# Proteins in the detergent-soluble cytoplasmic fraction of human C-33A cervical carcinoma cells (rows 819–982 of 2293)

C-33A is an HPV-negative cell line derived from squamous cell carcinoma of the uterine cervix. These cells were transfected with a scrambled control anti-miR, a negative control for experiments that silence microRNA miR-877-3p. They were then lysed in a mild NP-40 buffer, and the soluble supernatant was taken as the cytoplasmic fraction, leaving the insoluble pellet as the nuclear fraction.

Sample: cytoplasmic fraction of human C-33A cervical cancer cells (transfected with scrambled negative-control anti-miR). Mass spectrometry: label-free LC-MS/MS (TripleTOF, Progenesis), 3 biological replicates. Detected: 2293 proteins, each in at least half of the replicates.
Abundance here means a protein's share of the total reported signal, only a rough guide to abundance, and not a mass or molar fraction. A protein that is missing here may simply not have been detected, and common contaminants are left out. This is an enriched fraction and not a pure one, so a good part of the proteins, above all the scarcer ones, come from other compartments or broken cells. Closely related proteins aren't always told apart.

819. ANXA7	140 ppm
820. CMPK1	140 ppm, annotated in: nucleus and cytoplasm
821. AP2M1	140 ppm, annotated in: cell membrane and membrane
822. CDK2	140 ppm, annotated in: cytoplasm and cytoskeleton
823. BAG6	140 ppm, annotated in: cytoplasm and cytosol
824. EIF5B	140 ppm, annotated in: cytoplasm
825. GAN	140 ppm, annotated in: cytoplasm and cytoskeleton
826. MYDGF	140 ppm, annotated in: secreted and endoplasmic reticulum
827. ATP6V1B2	140 ppm, annotated in: apical cell membrane and melanosome
828. ATP5PB	140 ppm, annotated in: mitochondrion
829. ARL3	140 ppm, annotated in: Golgi and cytoplasm
830. CDK4	140 ppm, annotated in: cytoplasm and nucleus
831. GSPT1/TAF4B	140 ppm
832. CBS	140 ppm, annotated in: cytoplasm and nucleus
833. PRPSAP2	140 ppm
834. ETFB	140 ppm, annotated in: mitochondrion
835. RPL35A	140 ppm, annotated in: cytoplasm
836. UBE2K	140 ppm, annotated in: cytoplasm
837. IQGAP1	140 ppm, annotated in: cell membrane and nucleus
838. IL18	140 ppm, annotated in: cytoplasm and cytosol
839. RBM3	140 ppm, annotated in: nucleus and cytoplasm
840. C3orf20	140 ppm, annotated in: membrane
841. SSR4	140 ppm, annotated in: endoplasmic reticulum
842. PDHA1	140 ppm, annotated in: mitochondrion
843. COMT	140 ppm, annotated in: cytoplasm and cell membrane
844. CORO1C	140 ppm, annotated in: cell membrane and cell projection
845. CHD7	140 ppm, annotated in: nucleus and nucleolus
846. EIF4A2	140 ppm
847. TSN	130 ppm, annotated in: cytoplasm and nucleus
848. SAR1A	130 ppm, annotated in: endoplasmic reticulum and Golgi
849. PGBD5	130 ppm, annotated in: nucleus
850. TKFC	130 ppm
851. ITPA	130 ppm, annotated in: cytoplasm
852. H2AX/H2AC1/H2AC4/…	130 ppm, annotated in: nucleus and chromosome
853. CNBP	130 ppm, annotated in: nucleus and cytoplasm
854. CLPX	130 ppm, annotated in: mitochondrion
855. ALYREF	130 ppm, annotated in: nucleus and cytoplasm
856. SERPINF1	130 ppm, annotated in: secreted and melanosome
857. SLC1A5	130 ppm, annotated in: cell membrane and melanosome
858. NDUFA8	130 ppm, annotated in: mitochondrion
859. MTCH2	130 ppm, annotated in: mitochondrion
860. ILKAP	130 ppm, annotated in: cytoplasm
861. RRBP1	130 ppm, annotated in: endoplasmic reticulum
862. DAZAP1	130 ppm, annotated in: cytoplasm and nucleus
863. SUCLG2	130 ppm, annotated in: mitochondrion
864. CCDC39	130 ppm, annotated in: cytoplasm and cytoskeleton
865. SNCA	130 ppm, annotated in: cytoplasm and membrane
866. MPST	130 ppm, annotated in: cytoplasm and mitochondrion
867. RAC1/RAC3	130 ppm, annotated in: cell membrane and melanosome
868. SRP68	130 ppm, annotated in: cytoplasm and nucleus
869. GNAS	130 ppm, annotated in: cell membrane
870. FDFT1	130 ppm, annotated in: endoplasmic reticulum
871. RAB1A	130 ppm, annotated in: Golgi and endoplasmic reticulum
872. KPNA6	130 ppm
873. XRN2	130 ppm, annotated in: nucleus and nucleolus
874. CYC1	130 ppm, annotated in: mitochondrion
875. SMS	130 ppm
876. USP10	130 ppm, annotated in: cytoplasm and nucleus
877. ARF5	130 ppm, annotated in: Golgi and cytoplasm
878. PTPN11	130 ppm, annotated in: cytoplasm and nucleus
879. DNMT1	130 ppm, annotated in: nucleus
880. DDX20	120 ppm, annotated in: cytoplasm and nucleus
881. MRPL22	120 ppm, annotated in: mitochondrion
882. TBCD	120 ppm, annotated in: cell junction and tight junction
883. PITHD1	120 ppm, annotated in: cytoplasm
884. ATP2A2	120 ppm, annotated in: endoplasmic reticulum and sarcoplasmic reticulum membrane
885. IDE/FASTKD5	120 ppm, annotated in: cytoplasm and cytosol
886. MAP1LC3B2/MAP1LC3B/MAP1LC3A	120 ppm, annotated in: cytoplasmic vesicle and autophagosome membrane
887. GNPDA1	120 ppm, annotated in: cytoplasm
888. PAFAH1B1	120 ppm, annotated in: cytoplasm and cytoskeleton
889. COTL1	120 ppm, annotated in: cytoplasm and cytoskeleton
890. APEH	120 ppm, annotated in: cytoplasm
891. MAGED2	120 ppm
892. GLS	120 ppm, annotated in: mitochondrion and cytoplasm
893. USP9X	120 ppm, annotated in: cytoplasm and cytosol
894. BRCC3	120 ppm, annotated in: nucleus and cytoplasm
895. SCARB2	120 ppm, annotated in: lysosome
896. GRB2	120 ppm, annotated in: nucleus and cytoplasm
897. RPA2	120 ppm, annotated in: nucleus and pml body
898. RPRD1B	120 ppm, annotated in: nucleus
899. PRPF40A	120 ppm, annotated in: nucleus
900. AP3B1	120 ppm, annotated in: cytoplasmic vesicle and clathrin-coated vesicle membrane
901. SPIN1/SPIN3	120 ppm, annotated in: nucleus and nucleolus
902. RPL37A/RPL37AP8	120 ppm, annotated in: cytoplasm
903. NPM3	120 ppm, annotated in: nucleus and nucleolus
904. DTD1	120 ppm, annotated in: nucleus and cytoplasm
905. TRMT112	120 ppm, annotated in: nucleus and nucleoplasm
906. DNAJC7	120 ppm, annotated in: cytoplasm and nucleus
907. ESD	120 ppm, annotated in: cytoplasm and cytoplasmic vesicle
908. ALDH1B1	120 ppm, annotated in: mitochondrion
909. SORD	120 ppm, annotated in: mitochondrion and cell projection
910. U2AF1	120 ppm, annotated in: nucleus
911. NLN	110 ppm, annotated in: mitochondrion and cytoplasm
912. CTSA	110 ppm, annotated in: lysosome
913. COPE	110 ppm, annotated in: cytoplasm and Golgi
914. AK1	110 ppm, annotated in: cytoplasm
915. SEPHS1	110 ppm, annotated in: cell membrane and nucleus
916. SKP1	110 ppm
917. HK1	110 ppm, annotated in: mitochondrion and cytoplasm
918. MTHFD2	110 ppm, annotated in: mitochondrion
919. SURF4	110 ppm, annotated in: endoplasmic reticulum and Golgi
920. ARL2	110 ppm, annotated in: mitochondrion and cytoplasm
921. HCFC1	110 ppm, annotated in: cytoplasm and nucleus
922. AP3D1	110 ppm, annotated in: cytoplasm and Golgi
923. RBM8A	110 ppm, annotated in: nucleus and cytoplasm
924. SSU72	110 ppm, annotated in: nucleus and cytoplasm
925. CSNK2B	110 ppm, annotated in: nucleus
926. SNRPA1	110 ppm, annotated in: nucleus
927. VAPB	110 ppm, annotated in: endoplasmic reticulum
928. RCN2	110 ppm, annotated in: endoplasmic reticulum
929. TYSND1	110 ppm, annotated in: peroxisome
930. ADSS2	110 ppm, annotated in: cytoplasm and mitochondrion
931. SOD2	110 ppm, annotated in: mitochondrion
932. LSM8	110 ppm, annotated in: nucleus
933. UBA2	110 ppm, annotated in: cytoplasm and nucleus
934. PFKL	110 ppm, annotated in: cytoplasm
935. TPR	110 ppm, annotated in: nucleus and nuclear pore complex
936. PRKCI	110 ppm, annotated in: cytoplasm and membrane
937. KPNA4	110 ppm, annotated in: cytoplasm and nucleus
938. RTF1	110 ppm, annotated in: nucleus and nucleoplasm
939. DNPH1	110 ppm, annotated in: cytoplasm and nucleus
940. SBDS	110 ppm, annotated in: cytoplasm and nucleus
941. SUMO2/SUMO3/SUMO4	110 ppm, annotated in: nucleus and pml body
942. ALDH4A1	110 ppm, annotated in: mitochondrion
943. TMED10	110 ppm, annotated in: endoplasmic reticulum and Golgi
944. SRPRA	110 ppm, annotated in: endoplasmic reticulum
945. PSMD14	110 ppm
946. NDUFA4	110 ppm, annotated in: mitochondrion
947. CYFIP1	110 ppm, annotated in: cytoplasm and perinuclear region
948. TMOD3	110 ppm, annotated in: cytoplasm and cytoskeleton
949. SNRPB2	100 ppm, annotated in: nucleus
950. RAD50	100 ppm, annotated in: nucleus and chromosome
951. CUL1	100 ppm
952. TIMM50	100 ppm, annotated in: mitochondrion and nucleus
953. DCPS	100 ppm, annotated in: cytoplasm and nucleus
954. ARPC2	100 ppm, annotated in: cytoplasm and cytoskeleton
955. COPG1	100 ppm, annotated in: cytoplasm and Golgi
956. MCCC2	100 ppm, annotated in: mitochondrion
957. PPP1CB	100 ppm, annotated in: cytoplasm and nucleus
958. TRIP13	100 ppm
959. RAB10	100 ppm, annotated in: cytoplasmic vesicle membrane and Golgi
960. MRTO4	100 ppm, annotated in: nucleus and nucleolus
961. RBM25	100 ppm, annotated in: nucleus and cytoplasm
962. PGM2	100 ppm, annotated in: cytoplasm and cytosol
963. HMOX2	100 ppm, annotated in: microsome membrane and endoplasmic reticulum
964. NOSIP	100 ppm, annotated in: cytoplasm and nucleus
965. HDHD5	100 ppm
966. DNM2	100 ppm, annotated in: cytoplasm and cytoskeleton
967. SSR1	100 ppm, annotated in: endoplasmic reticulum
968. HIBADH	100 ppm, annotated in: mitochondrion
969. PYCR1	100 ppm, annotated in: mitochondrion
970. ACADSB	100 ppm, annotated in: mitochondrion
971. PAK2	100 ppm, annotated in: cytoplasm and nucleus
972. CTTN	100 ppm, annotated in: cytoplasm and cytoskeleton
973. PSME2	100 ppm
974. PRPS2	100 ppm
975. TOP1	100 ppm, annotated in: nucleus and nucleolus
976. TUBG1/TUBG2	99 ppm, annotated in: cytoplasm and cytoskeleton
977. AAMP	99 ppm, annotated in: cell membrane and cytoplasm
978. ALDH9A1	99 ppm, annotated in: cytoplasm and cytosol
979. AIMP1	98 ppm, annotated in: nucleus and cytoplasm
980. PNP	98 ppm, annotated in: cytoplasm
981. VPS45	97 ppm, annotated in: Golgi and endosome membrane
982. SLC38A2	96 ppm, annotated in: cell membrane